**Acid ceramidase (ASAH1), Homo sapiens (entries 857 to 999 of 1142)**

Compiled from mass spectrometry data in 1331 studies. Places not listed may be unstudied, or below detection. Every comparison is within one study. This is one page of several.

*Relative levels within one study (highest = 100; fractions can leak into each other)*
  SK-MEL-2 cells 100, K562 cells 12, MCF7 cells 11, Jurkat cells 9, down to BLM cells 5
  HPAC cells 100, AsPC-1 cells 84, Panc 10.05 cells 20, MIA PaCa-2 cells 9, down to SW1990 cells 6
  PLC/PRF/5 cells 100, HepG2 cells 70, SNU-387 cells 39, Huh7 cells 35, down to PH5CH cells 7
  NCI-H1437 cells culture medium 100, NCI-H1975 cells culture medium 27, NCI-H23 cells culture medium 5
  JHOC-5 cells 100, NIH:OVCAR-3 cells 95, CaOV3 cells 77, SK-OV-3 cells 67, down to IGROV1 cells 17
  fractions of neural stem cells: cytosol 100, whole 96, nucleus 37
  MOLM-16 cells 100, K562 cells 29, NOMO-1 cells 29
  fractions of MDA-MB-231 cells: large extracellular vesicles 100, blebbisomes 46, motile vesicles 42, small extracellular vesicles 4

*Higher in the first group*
  6 Gy irradiation (48 h) vs untreated, in PBRM1 knockout cells — human 1BR3-hTERT immortalized fibroblasts — 1.8× (n=2)
  long-term zinc treatment vs untreated — human 22Rv1 prostate cancer cells — 2× (n=3)
  22Rv1 prostate cancer cells vs benign RWPE-1 cells, both in MEM — human 22Rv1 prostate cancer cells vs human RWPE-1 benign prostate epithelial cells — 2.7× (n=3)
  vemurafenib (24 h) vs untreated — human A375 melanoma cells — 1.8× (n=3)
  BRAF-inhibitor-resistant A375R vs parental A375, both DMSO-treated — BRAF-inhibitor-resistant human A375R melanoma cells selected with PLX4032 vs human A375 melanoma cells — 1.6× (n=4)
  RTCB knockout vs non-targeting control, both pre-treated with interferon alpha — human A549 lung adenocarcinoma cells pre-treated with interferon alpha — 1.9× (n=4)
  bleomycin (60 ug/mL, 72 h) vs DMSO control — human A549 lung adenocarcinoma cells — 1.7× (n=5)
  dexamethasone (1 µM, 48 h) vs untreated — human A549 lung adenocarcinoma cells — 1.5× (n=4)
  doxycycline-induced EWSR1-FLI1 knockdown vs untreated — human A673 Ewing sarcoma cells with doxycycline-inducible EWSR1-FLI1 shRNA — 1.5× (n=3)
  term vs second trimester gestation — extracellular vesicles isolated from human amniotic fluid — 4.2× (n=6)
  osteogenic induction for 14 days vs growth medium (day 0), mock control cells — human ASC/TERT1 adipose-derived mesenchymal stem cells carrying an empty vector — 2.4× (n=3)
  osteogenic induction for 14 days vs growth medium (day 0), control shRNA cells — human ASC/TERT1 adipose-derived mesenchymal stem cells carrying a control shRNA vector — 2.4× (n=3)
  triple-negative breast tumor vs matched adjacent non-tumor tissue — surgically resected breast tissue from patients with triple-negative breast cancer — 1.8× (n=9)
  hESC-macrophage engraftment vs no macrophages, day 3 — engineered cardiac microtissues from human embryonic stem cell-derived cardiomyocytes and fibroblasts — 1.7× (n=7)
  TWS119 (7 µmol/L) vs DMSO — chronically stimulated human primary CD8+ T cells expanded in culture — 2.5× (n=3)
  day 25 vs day 0 of differentiation — human cerebral organoids derived from stem cells — 1.4× (n=4)
  day 43 vs day 0 of differentiation — human cerebral organoids derived from stem cells — 1.4× (n=4)
  day 70 vs day 0 of differentiation — human cerebral organoids derived from stem cells — 1.8× (n=4)
  day 120 vs day 0 of differentiation — human cerebral organoids derived from stem cells — 2.6× (n=4)
  neurons vs neural progenitor cells — cortical neurons differentiated from human induced pluripotent stem cells vs neural progenitor cells differentiated from human induced pluripotent stem cells — 27× (n=6)
  cortical organoids (IDMA medium) vs undifferentiated iPSCs — 10-week cortical organoids differentiated from human induced pluripotent stem cells vs human induced pluripotent stem cells (UCLiOO017-A-1 line) — 11× (n=3)
  cortical organoids (BrainPhys medium) vs undifferentiated iPSCs — 10-week cortical organoids differentiated from human induced pluripotent stem cells vs human induced pluripotent stem cells (UCLiOO017-A-1 line) — 18× (n=3)
  Torin plus ATR inhibitor vs Torin alone — cultured human cells (FamB set) — 1.3× (n=4)
  14 days of differentiation (PBS) vs undifferentiated — human neural stem cells differentiated in culture for 14 days vs human neural stem cells in culture — 1.6× (n=3)
  30 days of differentiation vs undifferentiated stem cells — human neocortex-derived neuroepithelial stem cell cultures — 3.9× (n=3)
  60 days of differentiation vs undifferentiated stem cells — human neocortex-derived neuroepithelial stem cell cultures — 6.8× (n=3)
  90 days of differentiation vs undifferentiated stem cells — human neocortex-derived neuroepithelial stem cell cultures — 5.2× (n=3)
  120 days of differentiation vs undifferentiated stem cells — human neocortex-derived neuroepithelial stem cell cultures — 12× (n=2)
  embryoid body differentiation vs undifferentiated stem cells — embryoid bodies differentiated from human H9 embryonic stem cells vs human H9 embryonic stem cells — 1.9× (n=3)
  embryoid body differentiation vs undifferentiated stem cells — embryoid bodies differentiated from human HS980 embryonic stem cells vs human HS980 embryonic stem cells — 2× (n=3)
  cerebral amyloid angiopathy vs non-demented controls (Braak 0-3) — frontal cortex tissue homogenates from human donors — 1.7× (n=5)
  5 µM FRB56 vs untreated — patient-derived GNS166 glioma stem cells cultured as adherent neural stem cell cultures — 1.6× (n=4)
  YRDC knockdown vs control knockdown, both in high threonine medium — human GSC456 glioblastoma stem cells — 1.7× (n=4)
  gefitinib-resistant HCC827/GR vs parental HCC827 — human HCC827 lung adenocarcinoma cells — 2.1× (n=3)
  L444P GCase overexpression vs empty vector — human Flp-In T-REx HEK293 cells inducibly expressing V5-FLAG-tagged GCase or empty vector — 1.4× (n=2)
  MRPS27 knockout vs wild type — human HEK293 cells — 1.7× (n=4)
  MRPS31 knockout vs wild type — human HEK293 cells — 1.8× (n=4)
  ATP5F1B knockout vs wild type — human HEK293 cells — 1.6× (n=3)
  hypoxia (1% O2, 1 week) vs normoxia (21% O2) — human HEK293 wild-type cells — 1.6× (n=3)
  chronic heat stress 39 °C for 4 days vs 37 °C, Hsp90α knockout — human HEK293T cells — 1.5× (n=3)
  chronic heat stress 39 °C for 4 days vs 37 °C, Hsp90β knockout — human HEK293T cells — 1.7× (n=3)
  DMAC1 knockout vs wild type — human HEK293T cells — 2× (n=3)
  NDUFA8 knockout vs wild type — human HEK293T cells — 1.7× (n=3)
  NDUFAF1 knockout vs wild type — human HEK293T cells — 1.5× (n=3)
  TIMMDC1 knockout vs wild type — human HEK293T cells — 2.4× (n=3)
  PNPLA3-I148M vs wild-type PNPLA3, both treated with oleic acid for 16 h — human Hep3B hepatoma cells with endogenous PNPLA3 (HiBiT-tagged) — 1.5× (n=8)
  venetoclax-azacitidine resistant subline vs parental — human HL-60 acute myeloid leukemia cells — 2.2× (n=4)
  PHD2 and GSTP1 double knockout vs control — human HT29 colorectal cancer cells — 2.4× (n=3)
  ionizing radiation-induced senescence vs proliferating cells — human hTERT RPE-1 retinal pigment epithelial cells — 4.9× (n=4)
  day 7 vs day 0 of differentiation — human imBMEP-A immortalized bone marrow erythroid progenitor cells — 5.2× (n=8)
  replicative senescent vs proliferative — NP-40-insoluble fraction of human IMR90 lung fibroblasts — 1.7× (n=4)
  replicative senescent vs proliferative — NP-40-soluble fraction of human IMR90 lung fibroblasts — 1.6× (n=4)
  replicative senescent vs proliferative, both ATP-supplemented — NP-40-soluble fraction of human IMR90 lung fibroblasts — 1.7× (n=4)
  replicative senescent vs proliferative — total lysate of human IMR90 lung fibroblasts — 1.8× (n=4)
  Inflachromene (5 days) vs untreated — proliferative early-passage human IMR90 lung fibroblasts — 1.6× (n=3)
  replicative senescence vs proliferative cells — human IMR90 lung fibroblasts — 1.6× (n=4)
  replicative senescence vs proliferative — human IMR90 lung fibroblasts — 1.5× (n=4)
  replicative senescence vs proliferative, both treated with 8 uM Bortezomib for 4 h — human IMR90 lung fibroblasts — 1.5× (n=4)
  induced hepatocytes vs iPSCs, both control — induced hepatocytes differentiated from human iPSCs in culture vs human induced pluripotent stem cells — 11× (n=5)
  Ngn2-induced neurons (18 days) vs hiPSCs — human hiPSC-derived Ngn2-induced neurons vs human hiPSCs — 7.8× (n=2)
  day 1 vs day 0 of neuronal differentiation — H9 human embryonic stem cells differentiating into induced neurons by NGN2 induction — 1.4× (n=2)
  day 2 vs day 0 of neuronal differentiation — H9 human embryonic stem cells differentiating into induced neurons by NGN2 induction — 1.9× (n=2)
  day 4 vs day 0 of neuronal differentiation — H9 human embryonic stem cells differentiating into induced neurons by NGN2 induction — 3× (n=2)
  day 6 vs day 0 of neuronal differentiation — H9 human embryonic stem cells differentiating into induced neurons by NGN2 induction — 3.6× (n=2); this study has 3 more such comparisons
  9 days of differentiation vs undifferentiated iPSCs — human iPSC-derived NGN2-induced glial-free excitatory neurons (igNeurons) differentiated from iPSCs — 4.9× (n=3)
  day 40 neurons vs undifferentiated iPSCs — human iPSC-derived NGN2-induced glial-free excitatory neurons (igNeurons) differentiated from iPSCs — 11× (n=3)
  day 7 of neuronal induction vs undifferentiated iPSCs — human iPSC-derived cells carrying doxycycline-inducible NGN2, cultured feeder-free — 4.7× (n=3)
  day 14 of neuronal induction vs undifferentiated iPSCs — human iPSC-derived cells carrying doxycycline-inducible NGN2, cultured feeder-free — 6.1× (n=3)
  pro-fibrotic conditions (no bFGF, higher seeding density) vs control (bFGF) — decellularized extracellular matrix deposited by iPSC-derived cardiac fibroblasts — 3× (n=3)
  day 60 vs day 5 of maturation, wild type — human iPSC-derived cardiomyocytes — 20× (n=3)
  day 60 vs day 5 of maturation, cTnC D65A mutant — human iPSC-derived cardiomyocytes — 28× (n=3)
  iPSC-derived endothelial cells (day 21) vs undifferentiated iPSCs — human iPSC-derived endothelial cells vs human induced pluripotent stem cells — 2.7× (n=3)
  day 17 of differentiation vs day 0 — human induced pluripotent stem cells differentiated into keratinocytes in culture — 6.2× (n=5)
  day 7 of neuronal differentiation vs undifferentiated iPSCs — human KOLF2.1J iPSCs differentiated into neurons in culture — 2.4× (n=5)
  day 10 of neuronal differentiation vs undifferentiated iPSCs — human KOLF2.1J iPSCs differentiated into neurons in culture — 4.1× (n=5)
  day 14 of neuronal differentiation vs undifferentiated iPSCs — human KOLF2.1J iPSCs differentiated into neurons in culture — 5.5× (n=5)
  day 21 of neuronal differentiation vs undifferentiated iPSCs — human KOLF2.1J iPSCs differentiated into neurons in culture — 6.1× (n=5)
  day 28 of neuronal differentiation vs undifferentiated iPSCs — human KOLF2.1J iPSCs differentiated into neurons in culture — 6.9× (n=5)
  day 5 vs day 3 of doxycycline-induced NGN3 differentiation — human NGN3-inducible iPSC-derived neurons (NGN3m line) differentiated in culture — 2× (n=3)
  day 7 of differentiation vs day 0 iPSCs — human Ff-I01 iPSCs differentiated into hepatocyte-like cells in 2D culture — 1.3× (n=3)
  day 9 of differentiation vs day 0 iPSCs — human Ff-I01 iPSCs differentiated into hepatocyte-like cells in 2D culture — 1.9× (n=3)
  day 11 of differentiation vs day 0 iPSCs — human Ff-I01 iPSCs differentiated into hepatocyte-like cells in 2D culture — 3.1× (n=3)
  day 13 of differentiation vs day 0 iPSCs — human Ff-I01 iPSCs differentiated into hepatocyte-like cells in 2D culture — 4.1× (n=3); this study has 2 more such comparisons
  apical-out suspension culture vs Matrigel culture, both in differentiation medium for 6 days — human jejunal enteroids derived from adult stem cells — 2.7× (n=4)
  PMA vs untreated, in SNORD127-inactivated cells — human K562 cells with SNORD127 gene inactivated — 2.3× (n=3)
  PMA vs untreated, in SNORD98-inactivated cells — human K562 cells with SNORD98 gene inactivated — 2× (n=4)
  PMA vs untreated, in SNORD91A-inactivated cells — human K562 cells with SNORD91A gene inactivated — 4× (n=4)
  MYLIP knockdown vs non-targeting control — lysosomes isolated by Lyso-IP from human K562 CRISPRi cells (total lysosomal extract) — 1.5× (n=3)
  imatinib vs untreated in K562 — human K562 chronic myeloid leukemia cells and their imatinib-resistant derivative ImR — 1.5× (n=4)
  chromophobe renal cell carcinoma tumour vs adjacent healthy kidney tissue — adjacent non-tumour kidney tissue from patients with chromophobe renal cell carcinoma — 3.2× (n=10)
  differentiation day 1 (24 h) vs proliferating myoblasts (day -1) — immortalized human KM155C25 skeletal muscle satellite cells — 1.8× (n=3)
  differentiation day 2 (48 h) vs proliferating myoblasts (day -1) — immortalized human KM155C25 skeletal muscle satellite cells — 2.3× (n=3)
  differentiation day 3 (72 h) vs proliferating myoblasts (day -1) — immortalized human KM155C25 skeletal muscle satellite cells — 2.8× (n=3)
  differentiation day 4 (96 h) vs proliferating myoblasts (day -1) — immortalized human KM155C25 skeletal muscle satellite cells — 3.3× (n=3)
  severe alcohol-related hepatitis vs healthy liver — RIPA-soluble protein fraction of human liver tissue — 12× (n=11)
  alcohol-related cirrhosis vs healthy liver — RIPA-soluble protein fraction of human liver tissue — 3.3× (n=11)
  severe alcohol-related hepatitis vs alcohol-related cirrhosis — RIPA-soluble protein fraction of human liver tissue — 3.7× (n=12)
  MALAT1 knockdown vs negative control — human LM3 hepatocellular carcinoma cells — quantified only in MALAT1 knockdown (n=3)
  LNCaP prostate cancer cells vs benign RWPE-1 cells, both in MEM — human LNCaP prostate cancer cells vs human RWPE-1 benign prostate epithelial cells — 11× (n=3)
  10 nM R1881 vs ethanol vehicle — human LNCaP cells grown in charcoal-stripped serum medium — 1.9× (n=3)
  compound T (48 h) vs DMSO — human LNCaP cells — 1.5× (n=3)
  day 15 of differentiation vs day 0, wild type — human LUHMES cells differentiated towards neurons in culture — 8.5× (n=3)
  M1 macrophages vs monocytes — monocyte-derived myeloid cells from healthy human blood donors vs monocytes from healthy human blood donors — 3.4× (n=3)
  M2 macrophages vs monocytes — monocyte-derived myeloid cells from healthy human blood donors vs monocytes from healthy human blood donors — 3.1× (n=3)
  TGF-β1 (10 days) vs untreated — human MCF10A cells — 1.5× (n=2)
  co-culture with neural progenitor cells vs spheroids alone — human MCF-7 breast cancer cells FACS-sorted from 3D spheroids — 1.6× (n=4)
  STARD7 shRNA knockdown vs control shRNA — human MCF7 breast cancer cells — 2.2× (n=3)
  long-term estrogen-deprived (LTED) vs parental, both serum-starved and unstimulated — human MCF7 breast cancer cells — 1.6× (n=3)
  long-term estrogen-deprived (LTED) cells in their own estrogen-free medium vs parental cells in normal medium — human MCF7 breast cancer cells — 1.6× (n=3)
  palbociclib (7 days) vs DMSO, in serum-containing medium — human MDA-MB-231 breast cancer cells — 2.5× (n=2)
  palbociclib (7 days) vs DMSO, serum-free medium for the last 24 h — human MDA-MB-231 breast cancer cells — 2.7× (n=3)
  palbociclib (7 days) vs DMSO — serum-free culture medium of human MDA-MB-231 breast cancer cells — 1.4× (n=3)
  radioresistant vs parental (radiosensitive) — human MDA-MB-231 triple-negative breast cancer cells — quantified only in radioresistant (n=3)
  E14 (1 µM, 18 h) vs DMSO — human MM.1S multiple myeloma cells — 1.8× (n=4)
  PMA vs untreated — human MO3.13 oligodendroglial cell line — 1.6× (n=3)
  100 nM crenolanib vs DMSO control — human MOLM-14 acute myeloid leukemia cells — 1.5× (n=3)
  crenolanib plus HPI-1 combination vs DMSO control — human MOLM-14 acute myeloid leukemia cells — 1.5× (n=3)
  100 nM crenolanib vs DMSO control — extracellular vesicles secreted by human MOLM-14 acute myeloid leukemia cells — 1.3× (n=3)
  10 nM crenolanib plus 50 nM HPI-1 vs DMSO control — extracellular vesicles secreted by human MOLM-14 acute myeloid leukemia cells — 1.3× (n=3)
  interferon gamma (M1 polarisation) vs M-CSF-only control — surface proteins of human monocyte-derived macrophages differentiated in culture from CD14+ blood monocytes — 2× (n=2)
  IGF1 supplementation vs none, day 8 of differentiation — primary human myotubes differentiated in culture from skeletal muscle myoblasts in serum-free medium — 1.6× (n=4)
  IGF1 supplementation vs none, day 9 of differentiation — primary human myotubes differentiated in culture from skeletal muscle myoblasts in serum-free medium — 1.5× (n=4)
  IGF1 supplementation vs none, day 10 of differentiation — primary human myotubes differentiated in culture from skeletal muscle myoblasts in serum-free medium — 1.6× (n=4)
  day 10 vs day 1 of differentiation, without IGF1 — primary human myotubes differentiated in culture from skeletal muscle myoblasts in serum-free medium — 1.7× (n=4)
  day 10 vs day 1 of differentiation, with IGF1 — primary human myotubes differentiated in culture from skeletal muscle myoblasts in serum-free medium — 3× (n=4)
  ALKAL2 with lorlatinib vs ALKAL2 alone, 24 h — human NB1 neuroblastoma cells — 1.5× (n=2)
  ONECUT2 induction with doxycycline vs uninduced — human NCI-H510 small cell lung cancer cells with doxycycline-inducible ONECUT2 — 1.7× (n=4)
  re-adherent cells vs spheroids — human epithelial ovarian cancer cells — 1.3× (n=3)
  RMC-7977 (168 h) vs DMSO — human PANC-1 pancreatic cancer cells — 2× (n=3)
  pancreatoblastoma vs normal — formalin-fixed paraffin-embedded pancreas tissue from people — 1.7× (n=9)
  pancreatic ductal adenocarcinoma vs normal — formalin-fixed paraffin-embedded pancreas tissue from people — 1.7× (n=9)
  500 nM brequinar (7 days) vs DMSO — human PaTu-8902 pancreatic cancer cells — 1.6× (n=3)
  5 uM brequinar (7 days) vs DMSO — human PaTu-8902 pancreatic cancer cells — 2.1× (n=3)
  5 uM brequinar (24 h) vs DMSO — human PaTu-8988T pancreatic cancer cells — 1.4× (n=3)
  long-term zinc treatment vs untreated — human PC-3 prostate cancer cells — 1.9× (n=3)